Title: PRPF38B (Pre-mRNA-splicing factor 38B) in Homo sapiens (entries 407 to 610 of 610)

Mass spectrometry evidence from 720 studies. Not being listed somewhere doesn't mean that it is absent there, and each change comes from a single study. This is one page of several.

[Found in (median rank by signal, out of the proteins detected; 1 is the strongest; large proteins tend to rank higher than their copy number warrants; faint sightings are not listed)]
  urothelial cells [rank 4400 of 7500 (1 study)]
  foreskin fibroblasts [rank 4300 of 7200 (1 study)]
  Huh7 cells (Homo sapiens with Severe acute respiratory syndrome coronavirus 2) [rank 4400 of 7600 (1 study)]
  VL-17A cells [rank 4000 of 6100 (1 study)]
  liver [rank 4100 of 6500 (2 studies, 3600 to 4600)]
  HFFF2 cells (Homo sapiens with Human betaherpesvirus 5) [rank 4200 of 6800 (1 study)]
  renal proximal tubular epithelial cells (Homo sapiens with BK polyomavirus) [rank 4400 of 7500 (1 study)]
  cancer-associated fibroblasts [rank 4100 of 6400 (1 study)]
  NCI-H292 cells [rank 4000 of 6000 (1 study)]
  enteroids [rank 4100 of 6300 (1 study)]
  urothelial cells (Homo sapiens with BK polyomavirus) [rank 4500 of 7500 (1 study)]
  MEL202 R625G-DEG cells [rank 4600 of 7900 (1 study)]
  A375R cells [rank 3900 of 5600 (1 study)]
  Caco-2 cells [rank 4100 of 6300 (2 studies, 3200 to 5000)]
  MFM223 and MDA-MB-231 cells [rank 4300 of 6900 (1 study)]
  differentiated neural progenitor cells [rank 4000 of 5900 (1 study)]
  exocrine pancreas parenchyma [rank 4000 of 5900 (1 study)]
  EGI-1 cells [rank 4000 of 5800 (1 study)]
  retinal pigment epithelium [rank 4400 of 7100 (1 study)]
  thoracic aorta [rank 4300 of 6800 (1 study)]
  liver metastasis [rank 4400 of 7000 (1 study)]
  LPS141 cells [rank 4800 of 8200 (1 study)]
  HUVEC-CS cells [rank 4100 of 5900 (1 study)]
  LNCaP AI cells [rank 4400 of 6700 (1 study)]
  liver sinusoidal endothelial cells [rank 4500 of 6800 (1 study)]
  BJ-5ta cells [rank 4400 of 6400 (1 study)]
  HFFF2 cells [rank 4500 of 6700 (1 study)]
  organotypic epidermis [rank 4500 of 6700 (1 study)]
  BLM cells [rank 5100 of 7700 (1 study)]
  Caco-2 cells (Homo sapiens with Severe acute respiratory syndrome coronavirus 2) [rank 5000 of 7400 (1 study)]
  MD55A3 cells [rank 5200 of 7700 (1 study)]
  TT cells [rank 5300 of 8100 (1 study)]
  SK-MEL-2 cells [rank 5400 of 8000 (1 study)]
  head and neck squamous cell carcinoma tumor [rank 5800 of 9200 (1 study)]

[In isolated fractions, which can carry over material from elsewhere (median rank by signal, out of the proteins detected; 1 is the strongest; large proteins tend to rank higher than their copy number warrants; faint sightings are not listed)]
  RPE1 cells, DNA-protein cross-links [rank 300 of 2200 (1 study)]
  KU812 cells, RNA-binding proteome [rank 260 of 1400 (1 study)]
  U2OS cells, SDS-insoluble fraction [rank 230 of 1000 (1 study)]
  SH-SY5Y cells, cell surface [rank 470 of 2300 (1 study)]
  HCT116 cells, nucleus [rank 550 of 2700 (1 study)]
  RPE1 cells, chromatin [rank 800 of 4600 (1 study)]
  HEK293 cells, nucleoplasm [rank 720 of 3400 (1 study)]
  HEK293 cells, exported nanoparticle-condensate complexes [rank 650 of 2500 (1 study)]
  T128 cells, cell surface [rank 820 of 2800 (1 study)]
  fibroblasts, nucleus (Homo sapiens with Murine respirovirus) [rank 1300 of 6600 (1 study)]
  HEK293F cells, nucleus [rank 1100 of 5100 (1 study)]
  fibroblasts, nucleus [rank 1300 of 6600 (1 study)]
  HEK293 cells, Sarkosyl-soluble fraction [rank 930 of 3300 (1 study)]
  HEK293 cells, chromatin [rank 1100 of 4500 (1 study)]
  MDA-MB-231 cells, nucleus [rank 1200 of 4600 (1 study)]
  engineered vascular tissue, ECM-enriched extract (guanidine) [rank 1600 of 7800 (1 study)]
  BLaER1 cells, chromatin [rank 1400 of 4800 (1 study)]

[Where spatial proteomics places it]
  nucleus [U2OS cells, NCI-H1975 cells, NCI-H2009 cells, NCI-H727 cells, HEK293 cells, THP-1 cells, CFBE41o- cells]
  nucleosol [HCC827 cells, MCF7 cells, NCI-H322 cells]

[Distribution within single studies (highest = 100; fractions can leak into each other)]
  Kupffer cells 100, liver sinusoidal endothelial cells 29, hepatic stellate cells 28, hepatocytes 7
  HEL92.1.7 cells 100, SET-2 cells 83, UT-7 cells 82, KG-1a cells 61, down to OCI-AML3 cells 28
  KYSE-270 cells 100, SU.86.86 cells 92, COR-L24 cells 75, TT cells 30
  induced pluripotent stem cells 100, iPSC-derived endothelial cells 50, HUVEC 36
  HEK293T cells 100, HCT116 cells 77, U2OS cells 52, RPE1 cells 47
  HPAC cells 100, Panc 10.05 cells 97, MIA PaCa-2 cells 94, PANC-1 cells 48, down to AsPC-1 cells 22
  PH5CM-LTb1 cells 100, HepG2 cells 83, PH5CH cells 82, PH5CH-LTm cells 80, down to HLE cells 50
  CaOV3 cells 100, A2780 cells 71, OVSAHO cells 66, IGROV1 cells 58, down to NIH:OVCAR-3 cells 28
  fractions of neural stem cells: nucleus 100, whole 41, cytosol 28
  fractions of HEK293T cells: whole 100, microsomes 52, SEC61b-positive ER membrane vesicles 46

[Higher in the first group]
  human A549 cells; NS1 G184R vs NS1 G184 virus (dsRNA-binding mutant, F103/M106 background): 2× (n=6)
  human A673 Ewing sarcoma cells; 3D culture vs 2D adherent culture, control shGFP cells: 1.9× (n=3)
  surgically resected breast tissue from patients with triple-negative breast cancer; triple-negative breast tumor vs matched adjacent non-tumor tissue: 1.8× (n=9)
  human HCT-116 colon cancer cells; CB039 (24 h) vs DMSO: 1.9× (n=4)
  human HCT116 cells; indisulam (24 h) vs DMSO: 1.9× (n=6)
  crude chromatin fraction of human HEK293 cells; heat shock vs control: 1.6× (n=3)
  human HEK293 wild-type cells; hypoxia (1% O2, 1 week) vs normoxia (21% O2): 1.6× (n=3)
  human HEK293T cells; chronic heat stress 39 °C for 1 day vs 37 °C, Hsp90α knockout: 1.5× (n=3)
  human HEK293T cells; MG132 vs DMSO in cysteine-free medium: 1.7× (n=4)
  human HT-29 colorectal adenocarcinoma cells; 50 µM mitragynine (24 h) vs DMSO vehicle: 2× (n=5)
  proliferative early-passage human IMR90 lung fibroblasts; DMAG-17 (3 days) vs untreated: 2× (n=3)
  human induced pluripotent stem cells 201B7 vs human dermal fibroblasts HDF1388 in culture; iPSC 201B7 vs parental dermal fibroblasts: 1.7× (n=3)
  human K562 leukemia cells; CDS2 knockout vs control sgRNA: 1.9× (n=4)
  immortalized human KM155C25 skeletal muscle satellite cells; differentiation day 1 (24 h) vs proliferating myoblasts (day -1): 1.4× (n=3)
  liver tissue from patients with hepatocellular carcinoma; hepatocellular carcinoma tumor vs adjacent non-tumor tissue: 2.1× (n=124)
  early-stage non-small cell lung cancer tumours; large cell neuroendocrine carcinoma vs adenocarcinoma: 1.4× (n=10)
  human MCF-7 breast cancer cells FACS-sorted from 3D spheroids; co-culture with neural progenitor cells vs spheroids alone: 1.6× (n=4)
  human NCI-H2030 lung cancer cells; CDS2 knockout vs control sgRNA: 3.2× (n=4)
  human PSN1 pancreatic cancer cells; JNJ-64619178 plus indisulam (96 h) vs DMSO: 1.9× (n=8)
  human SK-MEL-2 melanoma cells; CDS2 knockout vs control sgRNA: 2.9× (n=4)
  human U-2 OS osteosarcoma cells; CPSF6 knockdown vs non-silencing control, both at 37 °C: 1.6× (n=4)

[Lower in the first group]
  human 22Rv1 prostate cancer cells vs human RWPE-1 benign prostate epithelial cells; 22Rv1 prostate cancer cells vs benign RWPE-1 cells, both in MEM: 1.7× (n=3)
  human A1847 ovarian cancer cells; dBET6-resistant vs parental: 2.2× (n=4)
  human A549 lung adenocarcinoma cells; bleomycin (60 ug/mL, 72 h) vs DMSO control: 1.6× (n=5)
  human ASC/TERT1 adipose-derived mesenchymal stem cells carrying an empty vector; osteogenic induction for 14 days vs growth medium (day 0), mock control cells: 1.6× (n=3)
  primary B cells isolated from human peripheral blood and cultured; EBV infection (2 days) vs uninfected: 1.3× (n=3)
  primary B cells isolated from human peripheral blood and cultured; EBV infection (4 days) vs uninfected: 1.7× (n=3)
  primary B cells isolated from human peripheral blood and cultured; EBV infection (7 days) vs uninfected: 2.1× (n=3)
  primary B cells isolated from human peripheral blood and cultured; EBV infection (14 days) vs uninfected: 1.9× (n=3)
  human HCC827 lung adenocarcinoma cells; gefitinib-resistant HCC827/GR vs parental HCC827: 1.6× (n=3)
  human HMC3 microglial cells; Torin2 (24 h) vs DMSO: 2.2× (n=3)
  human Huh7 hepatoma cells; MERS-CoV infection (24 h) vs mock: 1.6× (n=3)
  human Huh7 hepatoma cells; SARS-CoV infection (24 h) vs mock: 2.1× (n=3)
  human imBMEP-A immortalized bone marrow erythroid progenitor cells; day 7 vs day 0 of differentiation: 2.4× (n=8)
  H9 human embryonic stem cells differentiating into induced neurons by NGN2 induction; day 1 vs day 0 of neuronal differentiation: 2.9× (n=2)
  H9 human embryonic stem cells differentiating into induced neurons by NGN2 induction; day 2 vs day 0 of neuronal differentiation: 4.7× (n=2)
  H9 human embryonic stem cells differentiating into induced neurons by NGN2 induction; day 4 vs day 0 of neuronal differentiation: 3.2× (n=2)
  H9 human embryonic stem cells differentiating into induced neurons by NGN2 induction; day 6 vs day 0 of neuronal differentiation: 1.9× (n=2); this study has 3 more such comparisons
  human iPSC-derived endothelial cells vs human induced pluripotent stem cells; iPSC-derived endothelial cells (day 21) vs undifferentiated iPSCs: 2× (n=3)
  human Ff-I01 iPSCs differentiated into hepatocyte-like cells in 2D culture; day 13 of differentiation vs day 0 iPSCs: 1.4× (n=3)
  human Ff-I01 iPSCs differentiated into hepatocyte-like cells in 2D culture; day 21 of differentiation vs day 0 iPSCs: 1.9× (n=3)
  human LNCaP prostate cancer cells vs human RWPE-1 benign prostate epithelial cells; LNCaP prostate cancer cells vs benign RWPE-1 cells, both in MEM: 1.7× (n=3)
  human LUHMES cells differentiated towards neurons in culture; day 15 of differentiation vs day 0, wild type: 1.7× (n=3)
  laser-microdissected cells from FFPE lymph node tissue of a patient with composite lymphoma; classical Hodgkin lymphoma cells vs small lymphocytic lymphoma cells: 2.4× (n=4, technical repeats)
  human MCF10A cells; TGF-β1 (10 days) vs untreated: 1.3× (n=2)
  human MCF7 breast cancer cells; long-term estrogen-deprived (LTED) vs parental, both serum-starved and unstimulated: 1.6× (n=3)
  human MDA-MB-231 breast cancer cells; palbociclib (7 days) vs DMSO, in serum-containing medium: 2.4× (n=2)
  human MDA-MB-231 breast cancer cells; palbociclib (7 days) vs DMSO, serum-free medium for the last 24 h: 2× (n=3)
  human MDA-MB-231 triple-negative breast cancer cells; radioresistant vs parental (radiosensitive): 2.7× (n=3)
  in vitro polarized macrophages derived from blood monocytes of healthy donors; M1 polarization (LPS + IFN-gamma) vs M2 polarization (IL-4 + IL-13): 2× (n=3)
  human pancreatic ductal adenocarcinoma cells; sotorasib (5 days) vs DMSO: 1.6× (n=3)
  human PC3 prostate cancer cells vs human RWPE-1 benign prostate epithelial cells; PC3 prostate cancer cells vs benign RWPE-1 cells, both in MEM: 2.1× (n=3)
  primary proximal tubular epithelial cells cultured from human kidney; hypoxia (1% O2, 24 h) vs normoxia (20% O2, 24 h): 1.3× (n=3)
  human ReNcell neural stem cells differentiated into neurons; day 18 vs day 0 of neuronal induction, 2D culture: 1.5× (n=2)
  human RPE1 cells arrested in G1 with palbociclib; palbociclib alone (enlarged) vs palbociclib plus Torin1 for 6 days: 1.4× (n=3)
  human RPE1 cells arrested in G1 with palbociclib; enlarged cells vs contact-inhibited cells, both in palbociclib for 6 days: 1.4× (n=3)
  human SH-SY5Y neuroblastoma cells; FT671 vs DMSO, undifferentiated: 2.2× (n=3)
  human SUM159 breast cancer cells; MZ1-resistant vs parental: 1.7× (n=4)

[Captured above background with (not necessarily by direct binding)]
  anti-V5 pull-downs from human A549 cells expressing doxycycline-induced V5-tagged proteins; V5-MSR1 pull-down vs V5-EGFP pull-down, both after IFNα: quantified only in MSR1 IFN (n=3)
  streptavidin pull-downs from human cultured cells expressing BirA*-Flag fusions; PHB2-BirA*-Flag pull-down vs BirA*-Flag alone: 4.9× (n=3)
  streptavidin pull-downs of BioID-labelled proteins from human Flp-In T-REx 293 cells; UXT BioID vs EGFP BioID, with FBS: 6.9× (n=3)
  streptavidin pull-downs of BioID-labelled proteins from human Flp-In T-REx 293 cells; UXT BioID vs EGFP BioID, starvation: 11× (n=3)
  tagged-bait pull-downs from human Flp-In T-REx 293 cells; ADAR1 p110 wild-type bait vs GFP control bait, interferon treated: quantified only in p110 WT IFN (n=3)
  tagged-bait pull-downs from human Flp-In T-REx 293 cells; ADAR1 p150 wild-type bait vs GFP control bait, interferon treated: quantified only in p150 WT IFN (n=3)
  chromatin immunoprecipitates from doxycycline-induced human H9-TCF7L1 embryonic stem cells; anti-FLAG (FLAG-TCF7L1) pull-down vs IgG control: quantified only in FLAG-TCF7L1 (n=3)
  UV-crosslinked human HCT116 cells, RNA-crosslinked proteins released by targeted RNase H digestion; RNase H digestion of 28S rRNA vs no RNase H: 2.7× (n=5)
  streptavidin pull-downs of biotinylated proteins from human HEK293 Flp-In T-REx cells expressing FLAG-TurboID constructs; full-length RNPS1-TurboID vs NLS-TurboID control: 5.1× (n=4)
  streptavidin pull-downs of biotinylated proteins from human HEK293 Flp-In T-REx cells expressing FLAG-TurboID constructs; RNPS1 C-terminal deletion-TurboID vs NLS-TurboID control: 2.3× (n=4)
  streptavidin pull-downs of biotinylated proteins from human HEK293 Flp-In T-REx cells expressing Myc-UltraID constructs; full-length RNPS1-UltraID vs NLS-UltraID control: quantified only in RNPS1 full-length (n=4)
  streptavidin pull-downs of miniTurbo proximity labelling in human Flp-In T-REx 293 cells; RIPK2-miniTurbo pull-down vs GFP-miniTurbo, both DMSO: 2.8× (n=3)
  endogenous immunopurifications from human HEK293A cells; YAP1 antibody IP in parental cells vs YAP1 antibody IP in YAP1 knockout cells: 2.4× (n=3)
  pull-downs from the nuclear fraction of DSP-crosslinked human HEK293-F cells; anti-CCT3 IP vs mock IgG IP, nuclear fraction: quantified only in nucleus CCT3 (n=4)
  anti-HA pull-downs from human HEK293T cells; HA-NS1 (F103/M106, G184) pull-down vs untransfected control: 2.3× (n=4)
  immunoprecipitates from human HEK293T cells; anti-GFP vs anti-IgG pull-down, cells expressing mRFP-Q74 and GFP-SPP: 2.3× (n=3)
  lysates of interferon-treated, differentiated HBV-replicating HepG2H1.3 cells, pulled down with streptavidin beads; single-stranded DNA oligomer 035 pull-down vs beads only: 2.9× (n=4)
  GFP-Trap pull-downs from human hTERT-RPE1 cells stably expressing GFP-WDFY2 vs GFP-Trap pull-downs from human hTERT-RPE1 cells stably expressing GFP; GFP-WDFY2 pull-down vs GFP alone: quantified only in GFP-WDFY2 (n=3)
  RIME pull-downs from human OCI-Ly7 lymphoma cells; anti-PCGF6 pull-down vs rabbit IgG, DMSO-treated cells: 4.6× (n=4)
  affinity purifications from human OVCAR5 cells; PPP4R3A-Venus vs Venus alone, V5 control cells, untreated: quantified only in V5 R3A (n=3)
  streptavidin pull-downs of biotinylated proteins from human RPE1 cells stably expressing mCherry-p62; miniTurbo-mCherry-p62 proximity labelling vs mCherry-p62 without miniTurbo: 2.2× (n=4)
  nucleic acid affinity pull-downs from lysates of human THP-1 cells; poly(I:C) vs poly(C): 5.5× (n=4)
  anti-HA pull-downs of the chromatin fraction from human U2OS SPT6-AID cells; HA-RPB3 pull-down vs untagged control pull-down: quantified only in HA-RPB3 control (n=3)

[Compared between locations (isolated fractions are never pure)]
  Homo sapiens CD4+ T cells; nucleus vs cytosol, resting cells: 4.2× higher (n=3)
  Homo sapiens cultured cells; nucleus vs cytoplasm in mock-infected cells: 5.9× higher (n=4)
  Homo sapiens; fibroblasts vs iPSCs: 1.6× lower (n=3)
  Homo sapiens; foreskin fibroblasts vs H9 embryonic stem cells: 1.5× lower (n=3)
  Homo sapiens; foreskin fibroblasts vs HS980 embryonic stem cells: 1.6× lower (n=3)
  Homo sapiens HEK293F cells; nuclear fraction vs cytoplasmic fraction: 8× higher (n=4)
  human HEK293T cells expressing cleavable epitope-tagged REEP5; microsomes vs cell lysate: 1.5× lower (n=3)
  human HEK293T cells expressing cleavable epitope-tagged SEC61b; microsomes vs cell lysate: 2× lower (n=3)
  Homo sapiens; HLE cells vs PH5CH hepatocytes: 1.6× lower (n=3)
  Homo sapiens; HUVECs vs iPSCs: 2.6× lower (n=3)
  Homo sapiens iPSC-derived cortical neurons; neurites vs somata, wild-type ZNF804A: 3.8× lower (n=5)
  Homo sapiens; KURAMOCHI vs CAOV3 cells: 1.9× lower (n=6)
  sorted cells of the IDH1-mutant astrocytoma-derived line LGG275 after growth factor withdrawal; CD44-negative GLAST-negative oligodendrocyte-like cells vs CD44-positive GLAST-positive astrocyte-like cells: 1.8× higher (n=3)
  human neural stem cells; nucleus vs whole cell input: 2.4× higher (n=4)
  human neural stem cells; nucleus vs cytosol: 3.6× higher (n=4)
  Homo sapiens; RKO cells vs iPSCs: 1.3× lower (n=3)
  Homo sapiens; SCC-25 cells vs HSC-6 cells: 7× higher (n=3)

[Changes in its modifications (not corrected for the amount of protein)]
  K101 acetylation (Q5VTL8): human HAP1 cells; MS-275 (3 µM, 24 h) vs untreated: 1.3× higher (n=3)
  K101 acetylation (Q5VTL8): human HAP1 cells; HDAC3 knockout with catalytically inactive HDAC3 vs wild type: 1.5× higher (n=3)
  K521 acetylation (Q5VTL8): human HAP1 cells; HDAC3 knockout with catalytically inactive HDAC3 vs wild type: 1.4× higher (n=3)
  S268 phosphorylation (Q5VTL8): human MIA PaCa-2 pancreatic cancer cells grown in 3D ultra-low adherence culture; ARS-1620 (24 h) vs DMSO: 2.7× higher (n=3)
  S290 phosphorylation (Q5VTL8): human pluripotent stem cells differentiating into cerebral organoids; 4 days vs 0 min of differentiation: 1.3× higher (n=4)
  S290 phosphorylation (Q5VTL8): human pluripotent stem cells differentiating into cerebral organoids; 8 days vs 0 min of differentiation: 1.3× higher (n=4)
  S318 and/or S320 phosphorylation (Q5VTL8): human 59M ovarian cancer cells; CT45 siRNA vs control siRNA, carboplatin: 2× lower (n=4)
  S318 and/or S320 phosphorylation (Q5VTL8): human HMEC-1 microvascular endothelial cells; calcium ionophore-derived EVs (30 min) vs PBS: 1.7× higher (n=3)
  S394 phosphorylation (Q5VTL8): human PANC-1 pancreatic carcinoma cells; vvDD-IL2 vaccinia virus infection vs mock: 1.3× higher (n=4)
  S471 phosphorylation (Q5VTL8): human retinal pigment epithelial cells; okadaic acid vs untreated: 1.3× lower (n=3)
  S473 phosphorylation (Q5VTL8): human retinal pigment epithelial cells; okadaic acid vs untreated: 1.4× lower (n=3)
  S473 and/or S475 phosphorylation (Q5VTL8): human Jurkat T cells; activation for 6 h vs unstimulated: 2.1× higher (n=3)
  S475 phosphorylation (Q5VTL8): human MIA PaCa-2 pancreatic cancer cells; MRTX1257 (24 h) vs DMSO: 2.3× higher (n=4)
  S475 phosphorylation (Q5VTL8): human retinal pigment epithelial cells; okadaic acid vs untreated: 1.4× lower (n=3)
  S475 phosphorylation (Q5VTL8): human pluripotent stem cells differentiating into cerebral organoids; 8 days vs 0 min of differentiation: 1.5× lower (n=4)
  S475 phosphorylation (Q5VTL8): CMAS knockout THP-1 macrophages stimulated with LPS; lipid-tethered Siglec-9 glycopolypeptide vs vehicle, both with LPS for 5 min: 1.3× lower (n=3)
  S481 phosphorylation (Q5VTL8): human U251 glioblastoma cells; 1 µM ALGERNON (72 h) vs untreated: 2.9× lower (n=4)
  S481 phosphorylation (Q5VTL8): human U251 glioblastoma cells; 10 µM ALGERNON (72 h) vs untreated: 2.9× lower (n=4)
  S491 phosphorylation (Q5VTL8): human Jurkat T cells; activation for 18 h vs unstimulated: 2.6× lower (n=3)
  S491 phosphorylation (Q5VTL8): human retinal pigment epithelial cells; okadaic acid vs untreated: 1.5× lower (n=3)
  S493 phosphorylation (Q5VTL8): human retinal pigment epithelial cells; okadaic acid vs untreated: 1.5× lower (n=3)
  S5 phosphorylation (Q5VTL8): human BL-2 Burkitt lymphoma cells; 30 min anti-IgM stimulation vs unstimulated, both with DMSO solvent: 1.6× lower (n=2)
  S5 phosphorylation (Q5VTL8): human H1944 lung adenocarcinoma cells grown after hormone deprivation; hydrocortisone (2.75 µM, 48 h) vs vehicle: 2.9× higher (n=3)
  S527 phosphorylation (Q5VTL8): human foreskin fibroblast HFF-1 cells; monkeypox virus infection (12 h) vs mock: 2.3× higher (n=5)
  S527 phosphorylation (Q5VTL8): human OVCAR5 ovarian cancer cells; cisplatin for 24 h vs untreated, V5 control cells: 1.7× higher (n=4)
  S527 phosphorylation (Q5VTL8): human OVCAR5 ovarian cancer cells; cisplatin for 24 h vs untreated, V5-CT45 cells: 1.8× higher (n=4)
  S527 and/or S529 phosphorylation (Q5VTL8): differentiated human SGBS adipocytes at day 12; 2 µM rosiglitazone vs solvent control: 2× lower (n=4)
  S529 phosphorylation (Q5VTL8): human BL-2 Burkitt lymphoma cells; 30 min anti-IgM stimulation vs unstimulated, both with DMSO solvent: 1.8× lower (n=2)
  S529 phosphorylation (Q5VTL8): human NCI-H358 lung cancer cells; MRTX1257 (24 h) vs DMSO: 1.4× higher (n=4)
  S529 phosphorylation (Q5VTL8): human NCI-H358 lung cancer cells; MRTX1257 (72 h) vs DMSO: 1.4× higher (n=4)
  S529 phosphorylation (Q5VTL8): human HCT116 cells; Salmonella infection (30 min) vs uninfected: 2.1× lower (n=3)
  S529 phosphorylation (Q5VTL8): human HCT116 cells; Salmonella infection for 2 h vs 30 min: 1.9× higher (n=3)
  S529 phosphorylation (Q5VTL8): human foreskin fibroblast HFF-1 cells; monkeypox virus infection (12 h) vs mock: 2× higher (n=5)
  S529 phosphorylation (Q5VTL8): human retinal pigment epithelial cells; USP7 inhibitor (2 h) vs untreated: 1.3× lower (n=3)
  S529 phosphorylation (Q5VTL8): human retinal pigment epithelial cells; USP7 inhibitor (4 h) vs untreated: 1.4× lower (n=2)
  S529 phosphorylation (Q5VTL8): human retinal pigment epithelial cells; okadaic acid vs untreated: 1.9× lower (n=3)
  S529 phosphorylation (Q5VTL8): human skin-derived mast cells cultured from skin; SCF (8 min) vs untreated: 4.2× lower (n=3)
  S529 phosphorylation (Q5VTL8): human skin-derived mast cells cultured from skin; SCF (30 min) vs untreated: 5× lower (n=3)
  S529 phosphorylation (Q5VTL8): human skin-derived mast cells cultured from foreskin tissue; SCF (8 min) vs untreated: 4.2× lower (n=3)
  S529 phosphorylation (Q5VTL8): human skin-derived mast cells cultured from foreskin tissue; SCF (30 min) vs untreated: 5× lower (n=3)
  S529 phosphorylation (Q5VTL8): CMAS knockout THP-1 macrophages stimulated with LPS; lipid-tethered Siglec-9 glycopolypeptide vs vehicle, both with LPS for 5 min: 1.5× lower (n=3)
  S534 phosphorylation (Q5VTL8): human NCI-H358 lung cancer cells; MRTX1257 (72 h) vs DMSO: 1.6× higher (n=4)
  S534 phosphorylation (Q5VTL8): human PANC-1 pancreatic carcinoma cells; vvDD-IL2 vaccinia virus infection vs mock: 1.4× higher (n=4)